# cdk6 – Cyclin dependent kinase 6 in Gallus gallus

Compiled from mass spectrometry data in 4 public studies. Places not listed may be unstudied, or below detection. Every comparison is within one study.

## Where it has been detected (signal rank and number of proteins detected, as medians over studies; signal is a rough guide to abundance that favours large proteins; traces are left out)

• DT40 cells | rank 690 of 5100 (2 studies, 430 to 950)
• bursa of Fabricius (Gallus gallus with Reticuloendotheliosis virus) | rank 1900 of 5600 (1 study)
• chondrogenic micromass culture | rank 3500 of 5900 (1 study)

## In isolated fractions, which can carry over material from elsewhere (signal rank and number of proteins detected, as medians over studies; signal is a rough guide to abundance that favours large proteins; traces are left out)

• DT40 cells, chromatin | rank 390 of 4200 (1 study)